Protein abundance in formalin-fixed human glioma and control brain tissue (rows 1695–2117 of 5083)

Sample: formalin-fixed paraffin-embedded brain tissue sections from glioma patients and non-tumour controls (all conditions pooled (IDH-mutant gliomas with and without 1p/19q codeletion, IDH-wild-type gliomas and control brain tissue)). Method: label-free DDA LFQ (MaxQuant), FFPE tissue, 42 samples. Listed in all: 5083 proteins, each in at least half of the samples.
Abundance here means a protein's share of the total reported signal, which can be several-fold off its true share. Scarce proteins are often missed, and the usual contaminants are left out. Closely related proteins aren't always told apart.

- PRPF6 – Pre-mRNA-processing factor 6 [69 ppm]
- SLC25A25 – Mitochondrial adenyl nucleotide antiporter SLC25A25 [69 ppm]
- CUL1 – Cullin-1 [69 ppm]
- ECI2 – Enoyl-CoA delta isomerase 2 [68 ppm]
- NFS1 – Cysteine desulfurase [68 ppm]
- PLXNA4 – Plexin-A4 [68 ppm]
- PIP4K2B – Phosphatidylinositol 5-phosphate 4-kinase type-2 beta [68 ppm]
- GSK3B – Glycogen synthase kinase-3 beta [68 ppm]
- VWA5A – von Willebrand factor A domain-containing protein 5A [68 ppm]
- TP53BP1 – TP53-binding protein 1 [68 ppm]
- PTMA – Prothymosin alpha [68 ppm]
- PIK3R1 – Phosphatidylinositol 3-kinase regulatory subunit alpha [68 ppm]
- LAMP2 – Lysosome-associated membrane glycoprotein 2 [68 ppm]
- NID2 – Nidogen-2 [68 ppm]
- CD38 – ADP-ribosyl cyclase/cyclic ADP-ribose hydrolase 1 [68 ppm]
- MLEC – Malectin [67 ppm]
- RPS27 – Small ribosomal subunit protein eS27 [67 ppm]
- TGM2 – Protein-glutamine gamma-glutamyltransferase 2 [67 ppm]
- EIF3I – Eukaryotic translation initiation factor 3 subunit I [67 ppm]
- EXOC3 – Exocyst complex component 3 [67 ppm]
- NPTX1 – Neuronal pentraxin-1 [67 ppm]
- CD99 – CD99 antigen [67 ppm]
- TNKS1BP1 – 182 kDa tankyrase-1-binding protein [67 ppm]
- API5 – Apoptosis inhibitor 5 [67 ppm]
- SUGP2 – SURP and G-patch domain-containing protein 2 [67 ppm]
- GATM – Glycine amidinotransferase, mitochondrial [67 ppm]
- PPP1R12A – Protein phosphatase 1 regulatory subunit 12A [66 ppm]
- EIF3F – Eukaryotic translation initiation factor 3 subunit F [66 ppm]
- ASMTL – Probable bifunctional dTTP/UTP pyrophosphatase/methyltransferase protein [66 ppm]
- NUP93 – Nuclear pore complex protein Nup93 [66 ppm]
- M0QYT0 – RRM domain-containing protein [66 ppm]
- MAP1LC3B/MAP1LC3B2 – Microtubule-associated protein 1 light chain 3 beta [66 ppm]
- ARMC10 – Armadillo repeat-containing protein 10 [66 ppm]
- LZTFL1 – Leucine zipper transcription factor-like protein 1 [66 ppm]
- GAPVD1 – GTPase-activating protein and VPS9 domain-containing protein 1 [66 ppm]
- STMN2 – Stathmin-2 [66 ppm]
- SRGAP3 – SLIT-ROBO Rho GTPase-activating protein 3 [66 ppm]
- ARFGEF3 – Brefeldin A-inhibited guanine nucleotide-exchange protein 3 [66 ppm]
- DCTN3 – Dynactin subunit 3 [66 ppm]
- PPM1A – Protein phosphatase 1A [66 ppm]
- SAE1 – SUMO-activating enzyme subunit 1 [66 ppm]
- STUB1 – E3 ubiquitin-protein ligase CHIP [65 ppm]
- NANS – N-acetylneuraminate-9-phosphate synthase [65 ppm]
- TCEAL3 – Transcription elongation factor A protein-like 3 [65 ppm]
- RPS6KA2 – Ribosomal protein S6 kinase alpha-2 [65 ppm]
- SART3 – Spliceosome associated factor 3, U4/U6 recycling protein [65 ppm]
- PDCD5 – Programmed cell death protein 5 [65 ppm]
- LYPLAL1 – Lysophospholipase-like protein 1 [65 ppm]
- CSNK2B – Casein kinase II subunit beta [65 ppm]
- HECTD4 – Probable E3 ubiquitin-protein ligase HECTD4 [65 ppm]
- DLG1 – Disks large homolog 1 [65 ppm]
- ARF5 – ADP-ribosylation factor 5 [65 ppm]
- SNRPD2 – Small nuclear ribonucleoprotein Sm D2 [65 ppm]
- PANK4 – 4'-phosphopantetheine phosphatase [65 ppm]
- WASL – Actin nucleation-promoting factor WASL [65 ppm]
- SEPTIN6 – Septin-6 [65 ppm]
- ENSA – Alpha-endosulfine [65 ppm]
- APOL2 – Apolipoprotein L2 [65 ppm]
- LAMTOR1 – Ragulator complex protein LAMTOR1 [65 ppm]
- PTK2B – Protein-tyrosine kinase 2-beta [65 ppm]
- EIF3G – Eukaryotic translation initiation factor 3 subunit G [65 ppm]
- NT5E – 5'-nucleotidase [64 ppm]
- MYLK – Myosin light chain kinase, smooth muscle [64 ppm]
- LRRC59 – Leucine-rich repeat-containing protein 59 [64 ppm]
- RABL6 – Rab-like protein 6 [64 ppm]
- SH3GL1 – Endophilin-A2 [64 ppm]
- ECHDC1 – Ethylmalonyl-CoA decarboxylase [64 ppm]
- NME3 – Nucleoside diphosphate kinase 3 [64 ppm]
- FAH – Fumarylacetoacetase [64 ppm]
- STXBP3 – Syntaxin-binding protein 3 [64 ppm]
- FKBP2 – Peptidyl-prolyl cis-trans isomerase FKBP2 [64 ppm]
- WBP2 – WW domain-binding protein 2 [64 ppm]
- PPM1F – Protein phosphatase 1F [64 ppm]
- PGRMC2 – Membrane-associated progesterone receptor component 2 [64 ppm]
- DNAJC13 – DnaJ homolog subfamily C member 13 [63 ppm]
- NCALD – Neurocalcin-delta [63 ppm]
- SRM – Spermidine synthase [63 ppm]
- SNU13 – NHP2-like protein 1 [63 ppm]
- AASDHPPT – L-aminoadipate-semialdehyde dehydrogenase-phosphopantetheinyl transferase [63 ppm]
- NID1 – Nidogen-1 [63 ppm]
- CMAS – N-acylneuraminate cytidylyltransferase [63 ppm]
- RPS15 – Small ribosomal subunit protein uS19 [63 ppm]
- NT5C – 5'(3')-deoxyribonucleotidase, cytosolic type [63 ppm]
- NDRG3 – Protein NDRG3 [63 ppm]
- GNG10/DNAJC25 – Guanine nucleotide-binding protein G(I)/G(S)/G(O) subunit gamma-10 [63 ppm]
- MBLAC2 – Acyl-coenzyme A thioesterase MBLAC2 [63 ppm]
- RELCH – RAB11-binding protein RELCH [63 ppm]
- PMPCA – Mitochondrial-processing peptidase subunit alpha [63 ppm]
- CZIB – CXXC motif containing zinc binding protein [63 ppm]
- DCTN4 – Dynactin subunit 4 [63 ppm]
- SDR39U1 – Epimerase family protein SDR39U1 [62 ppm]
- MTAP – S-methyl-5'-thioadenosine phosphorylase [62 ppm]
- BBOX1 – Gamma-butyrobetaine dioxygenase [62 ppm]
- NOVA1 – RNA-binding protein Nova-1 [62 ppm]
- VPS4A – Vacuolar protein sorting-associated protein 4A [62 ppm]
- STX4 – Syntaxin-4 [62 ppm]
- WASHC4 – WASH complex subunit 4 [62 ppm]
- ARHGAP35 – Rho GTPase-activating protein 35 [62 ppm]
- SARS2 – Serine--tRNA ligase, mitochondrial [62 ppm]
- TRIM9 – E3 ubiquitin-protein ligase TRIM9 [62 ppm]
- ALDH1B1 – Aldehyde dehydrogenase X, mitochondrial [62 ppm]
- LRRC40 – Leucine-rich repeat-containing protein 40 [62 ppm]
- OPALIN – Opalin [62 ppm]
- NIT1 – Deaminated glutathione amidase [62 ppm]
- DEK – Protein DEK [62 ppm]
- RPL36 – Large ribosomal subunit protein eL36 [62 ppm]
- PACSIN2 – Protein kinase C and casein kinase substrate in neurons protein 2 [62 ppm]
- IRGQ – Immunity-related GTPase family Q protein [62 ppm]
- SKIC2 – Superkiller complex protein 2 [62 ppm]
- SPARC – SPARC [61 ppm]
- ITPR2 – Inositol 1,4,5-trisphosphate-gated calcium channel ITPR2 [61 ppm]
- VPS51 – Vacuolar protein sorting-associated protein 51 homolog [61 ppm]
- MCTS1 – Malignant T-cell-amplified sequence 1 [61 ppm]
- EIF2AK2 – Interferon-induced, double-stranded RNA-activated protein kinase [61 ppm]
- CPLX2 – Complexin-2 [61 ppm]
- GPRIN1 – G protein-regulated inducer of neurite outgrowth 1 [61 ppm]
- HNRNPH2 – Heterogeneous nuclear ribonucleoprotein H2 [61 ppm]
- GMPS – GMP synthase [glutamine-hydrolyzing] [61 ppm]
- NT5DC3 – 5'-nucleotidase domain-containing protein 3 [61 ppm]
- THOP1 – Thimet oligopeptidase [61 ppm]
- VPS18 – Vacuolar protein sorting-associated protein 18 homolog [61 ppm]
- EMD – Emerin [61 ppm]
- ETFDH – Electron transfer flavoprotein-ubiquinone oxidoreductase, mitochondrial [61 ppm]
- MAPK10 – Mitogen-activated protein kinase 10 [61 ppm]
- MARK2 – Serine/threonine-protein kinase MARK2 [60 ppm]
- DNPH1 – 5-hydroxymethyl-dUMP N-hydrolase [60 ppm]
- C1orf198 – Uncharacterized protein C1orf198 [60 ppm]
- TMEM33 – Transmembrane protein 33 [60 ppm]
- EXOC7 – Exocyst complex component 7 [60 ppm]
- LARS2 – Leucine--tRNA ligase, mitochondrial [60 ppm]
- ERO1A – ERO1-like protein alpha [60 ppm]
- RANBP2 – E3 SUMO-protein ligase RanBP2 [60 ppm]
- GLRX3 – Glutaredoxin-3 [60 ppm]
- NAA15 – N-alpha-acetyltransferase 15, NatA auxiliary subunit [60 ppm]
- ATP13A1 – Endoplasmic reticulum transmembrane helix translocase [60 ppm]
- AASS – Alpha-aminoadipic semialdehyde synthase, mitochondrial [60 ppm]
- DTD1 – D-aminoacyl-tRNA deacylase 1 [60 ppm]
- GMPR2 – GMP reductase [60 ppm]
- F13A1 – Coagulation factor XIII A chain [60 ppm]
- APOA2 – Apolipoprotein A-II [60 ppm]
- PPIF – Peptidyl-prolyl cis-trans isomerase F, mitochondrial [60 ppm]
- UBA2 – SUMO-activating enzyme subunit 2 [60 ppm]
- PYGL – Glycogen phosphorylase, liver form [59 ppm]
- ITGB2 – Integrin beta-2 [59 ppm]
- PREPL – Prolyl endopeptidase-like [59 ppm]
- GBP1 – Guanylate-binding protein 1 [59 ppm]
- RAP1GAP – Rap1 GTPase-activating protein 1 [59 ppm]
- TBC1D10B – TBC1 domain family member 10B [59 ppm]
- ABHD12 – Lysophosphatidylserine lipase ABHD12 [59 ppm]
- UBXN1 – UBX domain-containing protein 1 [59 ppm]
- HIP1 – Huntingtin-interacting protein 1 [59 ppm]
- PTPRF – Receptor-type tyrosine-protein phosphatase F [59 ppm]
- CUL4B – Cullin-4B [59 ppm]
- DUT – Deoxyuridine 5'-triphosphate nucleotidohydrolase, mitochondrial [59 ppm]
- EIF1 – Eukaryotic translation initiation factor 1 [59 ppm]
- SKIC3 – Superkiller complex protein 3 [59 ppm]
- C11orf54 – Ester hydrolase C11orf54 [59 ppm]
- PRR36 – Proline-rich protein 36 [59 ppm]
- CADM1 – Cell adhesion molecule 1 [59 ppm]
- FAHD2A – Oxaloacetate tautomerase FAHD2A, mitochondrial [59 ppm]
- MAP6D1 – MAP6 domain-containing protein 1 [59 ppm]
- CEP170B – Centrosomal protein of 170 kDa protein B [59 ppm]
- GDAP1L1 – Ganglioside-induced differentiation-associated protein 1-like 1 [59 ppm]
- ZC3HAV1 – Zinc finger CCCH-type antiviral protein 1 [58 ppm]
- MPC2 – Mitochondrial pyruvate carrier 2 [58 ppm]
- DOCK1 – Dedicator of cytokinesis protein 1 [58 ppm]
- FAF2 – FAS-associated factor 2 [58 ppm]
- SCAI – Protein SCAI [58 ppm]
- TMOD1 – Tropomodulin-1 [58 ppm]
- ASS1 – Argininosuccinate synthase [58 ppm]
- SORL1 – Sortilin-related receptor [58 ppm]
- CHCHD6 – MICOS complex subunit MIC25 [58 ppm]
- MFF – Mitochondrial fission factor [58 ppm]
- HINT3 – Adenosine 5'-monophosphoramidase HINT3 [58 ppm]
- TSC22D4 – TSC22 domain family protein 4 [58 ppm]
- GNAI3 – Guanine nucleotide-binding protein G(i) subunit alpha-3 [58 ppm]
- INPP4A – Inositol polyphosphate-4-phosphatase type I A [58 ppm]
- CLASP1 – CLIP-associating protein 1 [58 ppm]
- ALDH18A1 – Delta-1-pyrroline-5-carboxylate synthase [58 ppm]
- ATP5F1E – ATP synthase F(1) complex subunit epsilon, mitochondrial [57 ppm]
- ARPP19 – cAMP-regulated phosphoprotein 19 [57 ppm]
- ATAD1 – Outer mitochondrial transmembrane helix translocase [57 ppm]
- HAPLN4 – Hyaluronan and proteoglycan link protein 4 [57 ppm]
- RAB23 – Ras-related protein Rab-23 [57 ppm]
- COPE – Coatomer subunit epsilon [57 ppm]
- RAB8A – Ras-related protein Rab-8A [57 ppm]
- RIC8A – Chaperone Ric-8A [57 ppm]
- ATP9A – Probable phospholipid-transporting ATPase IIA [57 ppm]
- PPP1R21 – Protein phosphatase 1 regulatory subunit 21 [57 ppm]
- DAG1 – Dystroglycan 1 [57 ppm]
- RANGAP1 – Ran GTPase-activating protein 1 [57 ppm]
- FXR1 – RNA-binding protein FXR1 [57 ppm]
- GCDH – Glutaryl-CoA dehydrogenase, mitochondrial [57 ppm]
- ERGIC1 – Endoplasmic reticulum-Golgi intermediate compartment protein 1 [56 ppm]
- RRAS2 – Ras-related protein R-Ras2 [56 ppm]
- CARNS1 – Carnosine synthase 1 [56 ppm]
- FAM120C – Constitutive coactivator of PPAR-gamma-like protein 2 [56 ppm]
- SUMO2/SUMO4 – Small ubiquitin-related modifier 2 [56 ppm]
- MARK1 – Serine/threonine-protein kinase MARK1 [56 ppm]
- LMAN2 – Vesicular integral-membrane protein VIP36 [56 ppm]
- ERAP1 – Endoplasmic reticulum aminopeptidase 1 [56 ppm]
- HSDL1 – Inactive hydroxysteroid dehydrogenase-like protein 1 [56 ppm]
- TMEM30A – Cell cycle control protein 50A [56 ppm]
- SCAMP3 – Secretory carrier-associated membrane protein 3 [55 ppm]
- GNB5 – Guanine nucleotide-binding protein subunit beta-5 [55 ppm]
- CDK18 – Cyclin-dependent kinase 18 [55 ppm]
- FECH – Ferrochelatase, mitochondrial [55 ppm]
- SERPINE2 – Glia-derived nexin [55 ppm]
- SDCBP – Syntenin-1 [55 ppm]
- ARHGDIB – Rho GDP-dissociation inhibitor 2 [55 ppm]
- ECPAS – Proteasome adapter and scaffold protein ECM29 [55 ppm]
- PRKAG1 – 5'-AMP-activated protein kinase subunit gamma-1 [55 ppm]
- INPP1 – Inositol polyphosphate 1-phosphatase [55 ppm]
- NCS1 – Neuronal calcium sensor 1 [55 ppm]
- PEF1 – Peflin [55 ppm]
- SF1 – Splicing factor 1 [55 ppm]
- ADAM10 – Disintegrin and metalloproteinase domain-containing protein 10 [55 ppm]
- UCHL3 – Ubiquitin carboxyl-terminal hydrolase isozyme L3 [55 ppm]
- RPL38 – Large ribosomal subunit protein eL38 [55 ppm]
- TRIO – Triple functional domain protein [54 ppm]
- EPB41 – Protein 4.1 [54 ppm]
- SMARCA5 – SWI/SNF-related matrix-associated actin-dependent regulator of chromatin subfamily A member 5 [54 ppm]
- PIP4K2C – Phosphatidylinositol 5-phosphate 4-kinase type-2 gamma [54 ppm]
- EDF1 – Endothelial differentiation-related factor 1 [54 ppm]
- STAM – Signal transducing adapter molecule 1 [54 ppm]
- ACSF3 – Malonate--CoA ligase ACSF3, mitochondrial [54 ppm]
- BTF3L4 – Transcription factor BTF3 homolog 4 [54 ppm]
- TNPO2 – Transportin-2 [54 ppm]
- SPTLC2 – Serine palmitoyltransferase 2 [54 ppm]
- CCDC6 – Coiled-coil domain-containing protein 6 [54 ppm]
- MYADM – Myeloid-associated differentiation marker [54 ppm]
- AP3B1 – AP-3 complex subunit beta-1 [54 ppm]
- KGD4 – Alpha-ketoglutarate dehydrogenase component 4 [54 ppm]
- FSD1 – Fibronectin type III and SPRY domain-containing protein 1 [54 ppm]
- PLAA – Phospholipase A-2-activating protein [54 ppm]
- SHANK3 – SH3 and multiple ankyrin repeat domains protein 3 [54 ppm]
- DOCK4 – Dedicator of cytokinesis protein 4 [54 ppm]
- AIMP1 – Aminoacyl tRNA synthase complex-interacting multifunctional protein 1 [53 ppm]
- ARL8A – ADP-ribosylation factor-like protein 8A [53 ppm]
- F2 – Prothrombin [53 ppm]
- CHDH – Choline dehydrogenase, mitochondrial [53 ppm]
- NOP2 – 28S rRNA (cytosine(4447)-C(5))-methyltransferase [53 ppm]
- NUP155 – Nuclear pore complex protein Nup155 [53 ppm]
- TMX3 – Protein disulfide-isomerase TMX3 [53 ppm]
- ATP6V0C – V-type proton ATPase 16 kDa proteolipid subunit c [53 ppm]
- TOMM40 – Mitochondrial import receptor subunit TOM40 homolog [53 ppm]
- MMS19 – MMS19 nucleotide excision repair protein homolog [53 ppm]
- LRPAP1 – Alpha-2-macroglobulin receptor-associated protein [53 ppm]
- CALB2 – Calretinin [53 ppm]
- UBAP2L – Ubiquitin-associated protein 2-like [53 ppm]
- LCMT1 – Leucine carboxyl methyltransferase 1 [53 ppm]
- SCO1 – Protein SCO1 homolog, mitochondrial [53 ppm]
- SGTA – Small glutamine-rich tetratricopeptide repeat-containing protein alpha [53 ppm]
- CNOT1 – CCR4-NOT transcription complex subunit 1 [53 ppm]
- RPS21 – Small ribosomal subunit protein eS21 [53 ppm]
- RAPGEF2 – Rap guanine nucleotide exchange factor 2 [52 ppm]
- BGN – Biglycan [52 ppm]
- TIMM9 – Mitochondrial import inner membrane translocase subunit Tim9 [52 ppm]
- CNTN2 – Contactin-2 [52 ppm]
- HDGFL2 – Hepatoma-derived growth factor-related protein 2 [52 ppm]
- ADSS2 – Adenylosuccinate synthetase isozyme 2 [52 ppm]
- SLC8A1 – Sodium/calcium exchanger 1 [52 ppm]
- SNRPA1 – U2 small nuclear ribonucleoprotein A' [52 ppm]
- ITPA – Inosine triphosphate pyrophosphatase [52 ppm]
- ATCAY – Caytaxin [52 ppm]
- RAB3C – Ras-related protein Rab-3C [52 ppm]
- BCS1L – Mitochondrial chaperone BCS1 [52 ppm]
- STRN – Striatin [52 ppm]
- TFRC – Transferrin receptor protein 1 [52 ppm]
- GFM1 – Elongation factor G, mitochondrial [52 ppm]
- PRKCE – Protein kinase C epsilon type [52 ppm]
- AFDN – Afadin [52 ppm]
- EIF2S2 – Eukaryotic translation initiation factor 2 subunit 2 [52 ppm]
- RPS10 – Small ribosomal subunit protein eS10 [52 ppm]
- KHDRBS3 – KH domain-containing, RNA-binding, signal transduction-associated protein 3 [52 ppm]
- NUCKS1 – Nuclear ubiquitous casein and cyclin-dependent kinase substrate 1 [52 ppm]
- PDK3 – [Pyruvate dehydrogenase (acetyl-transferring)] kinase isozyme 3, mitochondrial [52 ppm]
- RFTN1 – Raftlin [52 ppm]
- MTX1 – Metaxin-1 [52 ppm]
- EDC4 – Enhancer of mRNA-decapping protein 4 [52 ppm]
- NT5C2 – Cytosolic purine 5'-nucleotidase [52 ppm]
- SYT7 – Synaptotagmin-7 [52 ppm]
- A1BG – Alpha-1B-glycoprotein [52 ppm]
- DTYMK – Thymidylate kinase [51 ppm]
- RHOT1 – Mitochondrial Rho GTPase 1 [51 ppm]
- TIPRL – TIP41-like protein [51 ppm]
- DKC1 – H/ACA ribonucleoprotein complex subunit DKC1 [51 ppm]
- SLC6A17 – Sodium-dependent neutral amino acid transporter SLC6A17 [51 ppm]
- SLC7A5 – Large neutral amino acids transporter small subunit 1 [51 ppm]
- SPART – Spartin [51 ppm]
- PPM1H – Protein phosphatase 1H [51 ppm]
- NEO1 – Neogenin [51 ppm]
- PRELP – Prolargin [51 ppm]
- NAE1 – NEDD8-activating enzyme E1 regulatory subunit [51 ppm]
- MYO1C – Unconventional myosin-Ic [51 ppm]
- TMEM65 – Transmembrane protein 65 [51 ppm]
- S100A8 – Protein S100-A8 [51 ppm]
- NBAS – NBAS subunit of NRZ tethering complex [51 ppm]
- SLC27A1 – Long-chain fatty acid transport protein 1 [51 ppm]
- DCAKD – Dephospho-CoA kinase domain-containing protein [51 ppm]
- SUN2 – SUN domain-containing protein 2 [51 ppm]
- CLINT1 – Clathrin interactor 1 [51 ppm]
- CFH – Complement factor H [51 ppm]
- MESD – LRP chaperone MESD [51 ppm]
- GPC1 – Glypican-1 [51 ppm]
- SEPTIN10 – Septin-10 [51 ppm]
- DMD – Dystrophin [51 ppm]
- SNX6 – Sorting nexin-6 [51 ppm]
- KYAT3 – Kynurenine--oxoglutarate transaminase 3 [51 ppm]
- ABHD11 – sn-1-specific diacylglycerol lipase ABHD11 [51 ppm]
- HEXB – Beta-hexosaminidase subunit beta [51 ppm]
- TMEM126A – Transmembrane protein 126A [50 ppm]
- NUP205 – Nuclear pore complex protein Nup205 [50 ppm]
- PSPH – Phosphoserine phosphatase [50 ppm]
- ACIN1 – Apoptotic chromatin condensation inducer in the nucleus [50 ppm]
- EIF4E – Eukaryotic translation initiation factor 4E [50 ppm]
- CAVIN1 – Caveolae-associated protein 1 [50 ppm]
- EIF3D – Eukaryotic translation initiation factor 3 subunit D [50 ppm]
- APPL2 – DCC-interacting protein 13-beta [50 ppm]
- LRRC8A – Volume-regulated anion channel subunit LRRC8A [50 ppm]
- C1QC – Complement C1q subcomponent subunit C [50 ppm]
- GPR37L1 – G-protein coupled receptor 37-like 1 [50 ppm]
- ANO6 – Anoctamin-6 [50 ppm]
- PPFIA2 – Liprin-alpha-2 [50 ppm]
- ACADS – Short-chain specific acyl-CoA dehydrogenase, mitochondrial [50 ppm]
- RELA – RELA protein [50 ppm]
- EPHA4 – Ephrin type-A receptor 4 [50 ppm]
- UBE4A – Ubiquitin conjugation factor E4 A [50 ppm]
- GNG5 – Guanine nucleotide-binding protein G(I)/G(S)/G(O) subunit gamma-5 [50 ppm]
- ABLIM2 – Actin-binding LIM protein 2 [50 ppm]
- SESTD1 – SEC14 domain and spectrin repeat-containing protein 1 [50 ppm]
- PTPRA – Receptor-type tyrosine-protein phosphatase alpha [50 ppm]
- CAPRIN1 – Caprin-1 [50 ppm]
- ACY1 – Aminoacylase-1 [49 ppm]
- TSG101 – Tumor susceptibility gene 101 protein [49 ppm]
- MRAS – Ras-related protein M-Ras [49 ppm]
- COPS8 – COP9 signalosome complex subunit 8 [49 ppm]
- CBS – Cystathionine beta-synthase [49 ppm]
- TBC1D9B – TBC1 domain family member 9B [49 ppm]
- CROCC – Rootletin [49 ppm]
- AGPAT5 – 1-acyl-sn-glycerol-3-phosphate acyltransferase epsilon [49 ppm]
- GSTT2B – Glutathione S-transferase theta-2B [49 ppm]
- RSU1 – Ras suppressor protein 1 [49 ppm]
- FKBP8 – Peptidyl-prolyl cis-trans isomerase FKBP8 [49 ppm]
- S100A11 – Protein S100-A11 [49 ppm]
- AP3M1 – AP-3 complex subunit mu-1 [49 ppm]
- PMPCB – Mitochondrial-processing peptidase subunit beta [49 ppm]
- MDP1 – Magnesium-dependent phosphatase 1 [49 ppm]
- VPS11 – Vacuolar protein sorting-associated protein 11 homolog [49 ppm]
- SSRP1 – FACT complex subunit SSRP1 [49 ppm]
- SMARCC2 – SWI/SNF complex subunit SMARCC2 [49 ppm]
- GIPC1 – PDZ domain-containing protein GIPC1 [49 ppm]
- EPDR1 – Mammalian ependymin-related protein 1 [49 ppm]
- HOMER1 – Homer protein homolog 1 [49 ppm]
- NDUFB3 – NADH dehydrogenase [ubiquinone] 1 beta subcomplex subunit 3 [49 ppm]
- NHERF2 – Na(+)/H(+) exchange regulatory cofactor NHE-RF2 [49 ppm]
- RBM39 – RNA-binding protein 39 [49 ppm]
- PIR – Pirin [49 ppm]
- NDUFS5 – NADH dehydrogenase [ubiquinone] iron-sulfur protein 5 [48 ppm]
- ILK – Scaffold protein ILK [48 ppm]
- CTPS1 – CTP synthase 1 [48 ppm]
- EPB42 – Protein 4.2 [48 ppm]
- COPS7A – COP9 signalosome complex subunit 7a [48 ppm]
- TMX4 – Thioredoxin-related transmembrane protein 4 [48 ppm]
- TBC1D17 – TBC1 domain family member 17 [48 ppm]
- NCKIPSD – NCK-interacting protein with SH3 domain [48 ppm]
- MAGOHB – Protein mago nashi homolog 2 [48 ppm]
- METTL26 – Methyltransferase-like 26 [48 ppm]
- VPS33A – Vacuolar protein sorting-associated protein 33A [48 ppm]
- HPCAL4 – Hippocalcin-like protein 4 [48 ppm]
- BLMH – Bleomycin hydrolase [48 ppm]
- MAPK8IP3 – C-Jun-amino-terminal kinase-interacting protein 3 [48 ppm]
- RBM4 – RNA-binding protein 4 [48 ppm]
- PSMD10 – 26S proteasome non-ATPase regulatory subunit 10 [48 ppm]
- SCYL1 – N-terminal kinase-like protein [48 ppm]
- EIF5B – Eukaryotic translation initiation factor 5B [48 ppm]
- EWSR1 – RNA-binding protein EWS [48 ppm]
- DIP2C – Disco-interacting protein 2 homolog C [48 ppm]
- SLK – STE20-like serine/threonine-protein kinase [48 ppm]
- CDK5RAP3 – CDK5 regulatory subunit-associated protein 3 [48 ppm]
- LIN7A – Protein lin-7 homolog A [48 ppm]
- SH3GL3 – Endophilin-A3 [48 ppm]
- SDSL – Serine dehydratase-like [48 ppm]
- CDC5L – Cell division cycle 5-like protein [48 ppm]
- PTPRS – Receptor-type tyrosine-protein phosphatase S [48 ppm]
- CIT – Citron Rho-interacting kinase [47 ppm]
- CD59 – CD59 glycoprotein [47 ppm]
- NRBP1 – Nuclear receptor-binding protein [47 ppm]
- GSDME – Gasdermin-E [47 ppm]
- IGSF21 – Immunoglobulin superfamily member 21 [47 ppm]
- FAM186B – Protein FAM186B [47 ppm]
- AHSG – Alpha-2-HS-glycoprotein [47 ppm]
- ATXN2L – Ataxin-2-like protein [47 ppm]
- TOP1 – DNA topoisomerase 1 [47 ppm]
- UFD1 – Ubiquitin recognition factor in ER-associated degradation protein 1 [47 ppm]
- PCLO – Protein piccolo [47 ppm]
- RAB4B – Ras-related protein Rab-4B [47 ppm]
- RGS7 – Regulator of G-protein signaling 7 [47 ppm]
- PRKAA1 – 5'-AMP-activated protein kinase catalytic subunit alpha-1 [47 ppm]
- TAOK1 – Serine/threonine-protein kinase TAO1 [47 ppm]
- NPTXR – Neuronal pentraxin receptor [47 ppm]
- CSPG4 – Chondroitin sulfate proteoglycan 4 [47 ppm]
- PFDN2 – Prefoldin subunit 2 [47 ppm]
- ASPA – Aspartoacylase [46 ppm]
- DDRGK1 – DDRGK domain-containing protein 1 [46 ppm]
- EIF2B1 – Translation initiation factor eIF2B subunit alpha [46 ppm]
- TTC7B – Tetratricopeptide repeat protein 7B [46 ppm]
- NQO2 – Ribosyldihydronicotinamide dehydrogenase [quinone] [46 ppm]
- P2RX7 – P2X purinoceptor 7 [46 ppm]
- TSC2 – Tuberin [46 ppm]
- VBP1 – Prefoldin subunit 3 [46 ppm]
- IGLC2 – Immunoglobulin lambda constant 2 [46 ppm]
- LGALSL – Galectin-related protein [46 ppm]
- VWF – von Willebrand factor [46 ppm]
- GLG1 – Golgi apparatus protein 1 [46 ppm]
- KNG1 – Kininogen-1 [46 ppm]
- NCSTN – Nicastrin [46 ppm]
- GAD2 – Glutamate decarboxylase 2 [46 ppm]
- TSFM – Elongation factor Ts, mitochondrial [46 ppm]
- CAB39L – Calcium-binding protein 39-like [46 ppm]
- AUH – Methylglutaconyl-CoA hydratase, mitochondrial [46 ppm]
- TOR1AIP1 – Torsin-1A-interacting protein 1 [46 ppm]
- CFB – Complement factor B [46 ppm]